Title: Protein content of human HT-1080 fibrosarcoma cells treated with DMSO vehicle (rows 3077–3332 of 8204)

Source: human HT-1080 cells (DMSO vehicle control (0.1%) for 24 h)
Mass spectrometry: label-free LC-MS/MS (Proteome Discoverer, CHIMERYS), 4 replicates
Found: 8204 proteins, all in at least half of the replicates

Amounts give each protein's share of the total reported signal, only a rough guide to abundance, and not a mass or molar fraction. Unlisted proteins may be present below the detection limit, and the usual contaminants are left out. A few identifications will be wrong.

TMEM131 (Transmembrane protein 131): 30 ppm; EHMT1 (Histone-lysine N-methyltransferase EHMT1): 30 ppm; CTBP1 (C-terminal-binding protein 1): 30 ppm; PCYT1A (Choline-phosphate cytidylyltransferase A): 30 ppm; TIMM23 (Mitochondrial import inner membrane translocase subunit Tim23): 30 ppm; APOOL (MICOS complex subunit MIC27): 30 ppm; OS9 (Protein OS-9): 30 ppm; DERA (Deoxyribose-phosphate aldolase): 30 ppm; PTPRG (Receptor-type tyrosine-protein phosphatase gamma): 30 ppm; HIRA (Protein HIRA): 30 ppm; GLMN (Glomulin): 30 ppm; PPP6R1 (Serine/threonine-protein phosphatase 6 regulatory subunit 1): 30 ppm; WDR44 (WD repeat-containing protein 44): 30 ppm; PDCD5 (Programmed cell death protein 5): 30 ppm; STAM (Signal transducing adapter molecule 1): 30 ppm; RCC1L (RCC1-like G exchanging factor-like protein): 30 ppm; COX15 (Heme A synthase COX15): 30 ppm; OCLN (Occludin): 30 ppm; CLK3 (Dual specificity protein kinase CLK3): 30 ppm; MED16 (Mediator of RNA polymerase II transcription subunit 16): 30 ppm; FOXRED1 (FAD-dependent oxidoreductase domain-containing protein 1): 30 ppm; EXT2 (Exostosin-2): 30 ppm.
TRUB1 (Pseudouridylate synthase TRUB1): 30 ppm; UFC1 (Ubiquitin-fold modifier-conjugating enzyme 1): 30 ppm; ABRAXAS2 (BRISC complex subunit Abraxas 2): 30 ppm; GTF2H4 (General transcription factor IIH subunit 4): 30 ppm; CYB5A (Cytochrome b5): 30 ppm; TTN (Titin): 30 ppm; TMEM70 (Transmembrane protein 70, mitochondrial): 30 ppm; LYPLAL1 (Lysophospholipase-like protein 1): 30 ppm; TBC1D23 (TBC1 domain family member 23): 30 ppm; EXOC8 (Exocyst complex component 8): 30 ppm; DAB2 (Disabled homolog 2): 30 ppm; UBA5 (Ubiquitin-like modifier-activating enzyme 5): 30 ppm; RAD23A (UV excision repair protein RAD23 homolog A): 30 ppm; CDCA8 (Borealin): 30 ppm; DLGAP5 (Disks large-associated protein 5): 30 ppm; MIDEAS (Mitotic deacetylase-associated SANT domain protein): 30 ppm; POLA2 (DNA polymerase alpha subunit B): 30 ppm; CIAO1 (Probable cytosolic iron-sulfur protein assembly protein CIAO1): 30 ppm; DAPK3 (Death-associated protein kinase 3): 30 ppm; RPS19BP1 (Active regulator of SIRT1): 30 ppm; TGFBR2 (TGF-beta receptor type-2): 30 ppm; CTDP1 (RNA polymerase II subunit A C-terminal domain phosphatase): 30 ppm.
DDI2 (Protein DDI1 homolog 2): 30 ppm; UBE2G2 (Ubiquitin-conjugating enzyme E2 G2): 29 ppm; EHMT2 (Histone-lysine N-methyltransferase EHMT2): 29 ppm; EML3 (Echinoderm microtubule-associated protein-like 3): 29 ppm; CLEC11A (C-type lectin domain family 11 member A): 29 ppm; POLR1F (DNA-directed RNA polymerase I subunit RPA43): 29 ppm; SAMD4A (Protein Smaug homolog 1): 29 ppm; NUB1 (NEDD8 ultimate buster 1): 29 ppm; MYADM (Myeloid-associated differentiation marker): 29 ppm; RUFY1 (RUN and FYVE domain-containing protein 1): 29 ppm; DCUN1D5 (DCN1-like protein 5): 29 ppm; RSL24D1 (Probable ribosome biogenesis protein RLP24): 29 ppm; PIEZO1 (Piezo-type mechanosensitive ion channel component 1): 29 ppm; MRI1 (Methylthioribose-1-phosphate isomerase): 29 ppm; PAFAH1B3 (Platelet-activating factor acetylhydrolase IB subunit alpha1): 29 ppm; LDLR (Low-density lipoprotein receptor): 29 ppm; CMSS1 (Protein CMSS1): 29 ppm; ENY2 (Transcription and mRNA export factor ENY2): 29 ppm; NUF2 (Kinetochore protein Nuf2): 29 ppm; UBE2C (Ubiquitin-conjugating enzyme E2 C): 29 ppm; NOP9 (Nucleolar protein 9): 29 ppm; SLC39A10 (Zinc transporter ZIP10): 29 ppm.
SCAMP1 (Secretory carrier-associated membrane protein 1): 29 ppm; CWF19L1 (CWF19-like protein 1): 29 ppm; TMEM115 (Transmembrane protein 115): 29 ppm; ANAPC4 (Anaphase-promoting complex subunit 4): 29 ppm; ABT1 (Activator of basal transcription 1): 29 ppm; SCO2 (Protein SCO2 homolog, mitochondrial): 29 ppm; GLRX5 (Glutaredoxin-related protein 5, mitochondrial): 29 ppm; HEATR3 (HEAT repeat-containing protein 3): 29 ppm; SPATS2 (Spermatogenesis-associated serine-rich protein 2): 29 ppm; MAP2K2 (Dual specificity mitogen-activated protein kinase kinase 2): 29 ppm; EIF2B4 (Translation initiation factor eIF2B subunit delta): 29 ppm; TRIOBP (TRIO and F-actin-binding protein): 29 ppm; MRPL43 (Large ribosomal subunit protein mL43): 29 ppm; PIN1 (Peptidyl-prolyl cis-trans isomerase NIMA-interacting 1): 29 ppm; PKN1 (Serine/threonine-protein kinase N1): 29 ppm; STX12 (Syntaxin-12): 29 ppm; ASMTL (Probable bifunctional dTTP/UTP pyrophosphatase/methyltransferase protein): 29 ppm; LRCH4 (Leucine-rich repeat and calponin homology domain-containing protein 4): 29 ppm; NCK1 (SH2/SH3 adapter protein NCK1): 29 ppm; DERL1 (Derlin-1): 29 ppm; MALT1 (Mucosa-associated lymphoid tissue lymphoma translocation protein 1): 29 ppm; PURA (Transcriptional activator protein Pur-alpha): 29 ppm.
DNAJC16 (DnaJ homolog subfamily C member 16): 29 ppm; XPO6 (Exportin-6): 29 ppm; RCOR1 (REST corepressor 1): 29 ppm; RAB1A (Ras-related protein Rab-1A): 29 ppm; HEBP1 (Heme-binding protein 1): 29 ppm; SLC33A1 (Acetyl-coenzyme A transporter 1): 29 ppm; ARMT1 (Damage-control phosphatase ARMT1): 29 ppm; ATP6V0A1 (V-type proton ATPase 116 kDa subunit a 1): 29 ppm; SLMAP (Sarcolemmal membrane-associated protein): 29 ppm; DBT (Lipoamide acyltransferase component of branched-chain alpha-keto acid dehydrogenase complex, mitochondrial): 28 ppm; MTRR (Methionine synthase reductase): 28 ppm; ERGIC2 (Endoplasmic reticulum-Golgi intermediate compartment protein 2): 28 ppm; CENPE (Centromere-associated protein E): 28 ppm; MFN1 (Mitofusin-1): 28 ppm; IRF2BPL (Probable E3 ubiquitin-protein ligase IRF2BPL): 28 ppm; IPO8 (Importin-8): 28 ppm; JPT1 (Jupiter microtubule associated homolog 1): 28 ppm; CMTR1 (Cap-specific mRNA (nucleoside-2'-O-)-methyltransferase 1): 28 ppm; OCRL (Inositol polyphosphate 5-phosphatase OCRL): 28 ppm; MRPL41 (Large ribosomal subunit protein mL41): 28 ppm; RAB3B (Ras-related protein Rab-3B): 28 ppm; SAR1B (Small COPII coat GTPase SAR1B): 28 ppm.
SMC6 (Structural maintenance of chromosomes protein 6): 28 ppm; DNAJC19 (Mitochondrial import inner membrane translocase subunit TIM14): 28 ppm; COA3 (Cytochrome c oxidase assembly factor 3 homolog, mitochondrial): 28 ppm; EGLN1 (Egl nine homolog 1): 28 ppm; NENF (Neudesin): 28 ppm; DNAJB4 (DnaJ homolog subfamily B member 4): 28 ppm; GGCT (Gamma-glutamylcyclotransferase): 28 ppm; WDR89 (WD repeat-containing protein 89): 28 ppm; TMEM97 (Sigma intracellular receptor 2): 28 ppm; HGH1 (Protein HGH1 homolog): 28 ppm; INCENP (Inner centromere protein): 28 ppm; WDR48 (WD repeat-containing protein 48): 28 ppm; KIN (DNA/RNA-binding protein KIN17): 28 ppm; ZNF687 (Zinc finger protein 687): 28 ppm; TMEM147 (BOS complex subunit TMEM147): 28 ppm; SH3GLB2 (Endophilin-B2): 28 ppm; BAP1 (Ubiquitin carboxyl-terminal hydrolase BAP1): 28 ppm; GTF2H1 (General transcription factor IIH subunit 1): 28 ppm; PPIC (Peptidyl-prolyl cis-trans isomerase C): 28 ppm; CRIP2 (Cysteine-rich protein 2): 28 ppm; BCKDHA (2-oxoisovalerate dehydrogenase subunit alpha, mitochondrial): 28 ppm; MIS18BP1 (Mis18-binding protein 1): 28 ppm.
COASY (Bifunctional coenzyme A synthase): 28 ppm; TACC1 (Transforming acidic coiled-coil-containing protein 1): 28 ppm; RBMS2 (RNA-binding motif, single-stranded-interacting protein 2): 28 ppm; ALG10 (Dol-P-Glc:Glc(2)Man(9)GlcNAc(2)-PP-Dol alpha-1,2-glucosyltransferase): 28 ppm; LAMB2 (Laminin subunit beta-2): 28 ppm; HTT (Huntingtin): 28 ppm; CCDC9B (Coiled-coil domain-containing protein 9B): 28 ppm; UBR1 (E3 ubiquitin-protein ligase UBR1): 28 ppm; GRK2 (Beta-adrenergic receptor kinase 1): 28 ppm; GOLGA5 (Golgin subfamily A member 5): 28 ppm; PMVK (Phosphomevalonate kinase): 28 ppm; NDUFB4 (NADH dehydrogenase [ubiquinone] 1 beta subcomplex subunit 4): 28 ppm; ARFGAP3 (ADP-ribosylation factor GTPase-activating protein 3): 28 ppm; RETSAT (All-trans-retinol 13,14-reductase): 28 ppm; QSOX1 (Sulfhydryl oxidase 1): 28 ppm; THEM6 (Protein THEM6): 28 ppm; GIT1 (ARF GTPase-activating protein GIT1): 28 ppm; SAMD9 (Sterile alpha motif domain-containing protein 9): 28 ppm; GTPBP10 (GTP-binding protein 10): 27 ppm; FMNL3 (Formin-like protein 3): 27 ppm; INTS10 (Integrator complex subunit 10): 27 ppm; DCAF7 (DDB1- and CUL4-associated factor 7): 27 ppm.
THOC7 (THO complex subunit 7): 27 ppm; MSI2 (RNA-binding protein Musashi homolog 2): 27 ppm; NDUFS8 (NADH dehydrogenase [ubiquinone] iron-sulfur protein 8, mitochondrial): 27 ppm; FBXO7 (F-box only protein 7): 27 ppm; DNTTIP1 (Deoxynucleotidyltransferase terminal-interacting protein 1): 27 ppm; VPS33A (Vacuolar protein sorting-associated protein 33A): 27 ppm; NEXN (Nexilin): 27 ppm; CHMP4B (Charged multivesicular body protein 4b): 27 ppm; FAM91A1 (Protein FAM91A1): 27 ppm; CC2D1B (Coiled-coil and C2 domain-containing protein 1B): 27 ppm; INTS11 (Integrator complex subunit 11): 27 ppm; CHMP6 (Charged multivesicular body protein 6): 27 ppm; ZC3H7A (Zinc finger CCCH domain-containing protein 7A): 27 ppm; LSM1 (U6 snRNA-associated Sm-like protein LSm1): 27 ppm; ARFGEF2 (Brefeldin A-inhibited guanine nucleotide-exchange protein 2): 27 ppm; MAP3K20 (Mitogen-activated protein kinase kinase kinase 20): 27 ppm; MED15 (Mediator of RNA polymerase II transcription subunit 15): 27 ppm; SMG1 (Serine/threonine-protein kinase SMG1): 27 ppm; MBD3 (Methyl-CpG-binding domain protein 3): 27 ppm; EPN1 (Epsin-1): 27 ppm; ABI1 (Abl interactor 1): 27 ppm; SRPK2 (SRSF protein kinase 2): 27 ppm.
HAUS6 (HAUS augmin-like complex subunit 6): 27 ppm; FAM114A1 (Protein NOXP20): 27 ppm; EPPK1 (Epiplakin): 27 ppm; GNPDA2 (Glucosamine-6-phosphate deaminase 2): 27 ppm; LAMTOR3 (Ragulator complex protein LAMTOR3): 27 ppm; GPC1 (Glypican-1): 27 ppm; CCNY (Cyclin-Y): 27 ppm; CPA4 (Carboxypeptidase A4): 27 ppm; DSP (Desmoplakin): 27 ppm; MRPL46 (Large ribosomal subunit protein mL46): 27 ppm; TXNRD2 (Thioredoxin reductase 2, mitochondrial): 27 ppm; MON2 (Protein MON2 homolog): 27 ppm; PATL1 (Protein PAT1 homolog 1): 27 ppm; NDUFAF3 (NADH dehydrogenase [ubiquinone] 1 alpha subcomplex assembly factor 3): 27 ppm; COX6C (Cytochrome c oxidase subunit 6C): 27 ppm; POLR2G (DNA-directed RNA polymerase II subunit RPB7): 27 ppm; SMARCAD1 (SWI/SNF-related matrix-associated actin-dependent regulator of chromatin subfamily A containing DEAD/H box 1): 27 ppm; RUNX1 (Runt-related transcription factor 1): 27 ppm; NT5C3A (Cytosolic 5'-nucleotidase 3A): 27 ppm; MTX2 (Metaxin-2): 27 ppm; SCAF8 (SR-related and CTD-associated factor 8): 27 ppm; RPAP1 (RNA polymerase II-associated protein 1): 27 ppm.
MICU2 (Calcium uptake protein 2, mitochondrial): 27 ppm; BABAM1 (BRISC and BRCA1-A complex member 1): 27 ppm; MAP3K4 (Mitogen-activated protein kinase kinase kinase 4): 27 ppm; ITPRIP (Inositol 1,4,5-trisphosphate receptor-interacting protein): 27 ppm; CCDC50 (Coiled-coil domain-containing protein 50): 27 ppm; NIPSNAP1 (Protein NipSnap homolog 1): 27 ppm; PSPH (Phosphoserine phosphatase): 27 ppm; ASCC2 (Activating signal cointegrator 1 complex subunit 2): 26 ppm; GSTM3 (Glutathione S-transferase Mu 3): 26 ppm; NRP2 (Neuropilin-2): 26 ppm; ASPSCR1 (Tether containing UBX domain for GLUT4): 26 ppm; TAF6 (Transcription initiation factor TFIID subunit 6): 26 ppm; TRIM5 (Tripartite motif-containing protein 5): 26 ppm; RNF214 (RING finger protein 214): 26 ppm; UBFD1 (Ubiquitin domain-containing protein UBFD1): 26 ppm; NSD3 (Histone-lysine N-methyltransferase NSD3): 26 ppm; PIK3C2A (Phosphatidylinositol 4-phosphate 3-kinase C2 domain-containing subunit alpha): 26 ppm; SF3B4 (Splicing factor 3B subunit 4): 26 ppm; INTS6 (Integrator complex subunit 6): 26 ppm; TUT1 (Speckle targeted PIP5K1A-regulated poly(A) polymerase): 26 ppm; ELOVL5 (Very long chain fatty acid elongase 5): 26 ppm; PANK4 (4'-phosphopantetheine phosphatase): 26 ppm.
PFDN5 (Prefoldin subunit 5): 26 ppm; SEPTIN8 (Septin-8): 26 ppm; HKDC1 (Hexokinase HKDC1): 26 ppm; TMEM230 (Transmembrane protein 230): 26 ppm; YTHDC1 (YTH domain-containing protein 1): 26 ppm; RTF2 (Replication termination factor 2): 26 ppm; ANKHD1 (Ankyrin repeat and KH domain-containing protein 1): 26 ppm; ELMO1 (Engulfment and cell motility protein 1): 26 ppm; SAP130 (Histone deacetylase complex subunit SAP130): 26 ppm; DBR1 (Lariat debranching enzyme): 26 ppm; SNRNP27 (U4/U6.U5 small nuclear ribonucleoprotein 27 kDa protein): 26 ppm; OTULIN (Ubiquitin thioesterase otulin): 26 ppm; NTMT1 (N-terminal Xaa-Pro-Lys N-methyltransferase 1): 26 ppm; ADD2 (Beta-adducin): 26 ppm; PNKP (Bifunctional polynucleotide phosphatase/kinase): 26 ppm; MAP2K3 (Dual specificity mitogen-activated protein kinase kinase 3): 26 ppm; RIOX2 (Ribosomal oxygenase 2): 26 ppm; NEK9 (Serine/threonine-protein kinase Nek9): 26 ppm; STAM2 (Signal transducing adapter molecule 2): 26 ppm; ITPR2 (Inositol 1,4,5-trisphosphate-gated calcium channel ITPR2): 26 ppm; MIOS (GATOR2 complex protein MIOS): 26 ppm; NRM (Nurim): 26 ppm.
NUBP1 (Cytosolic Fe-S cluster assembly factor NUBP1): 26 ppm; PPP4R3B (Serine/threonine-protein phosphatase 4 regulatory subunit 3B): 26 ppm; ARFIP2 (Arfaptin-2): 26 ppm; MVD (Diphosphomevalonate decarboxylase): 26 ppm; NUBP2 (Cytosolic Fe-S cluster assembly factor NUBP2): 26 ppm; PARG (Poly(ADP-ribose) glycohydrolase): 26 ppm; ALG1 (Chitobiosyldiphosphodolichol beta-mannosyltransferase): 26 ppm; POLR2D (DNA-directed RNA polymerase II subunit RPB4): 26 ppm; HECTD3 (E3 ubiquitin-protein ligase HECTD3): 26 ppm; KIF13B (Kinesin-like protein KIF13B): 26 ppm; SH3BP4 (SH3 domain-binding protein 4): 26 ppm; TMEM106B (Transmembrane protein 106B): 26 ppm; GPATCH8 (G patch domain-containing protein 8): 26 ppm; ZDHHC13 (Palmitoyltransferase ZDHHC13): 26 ppm.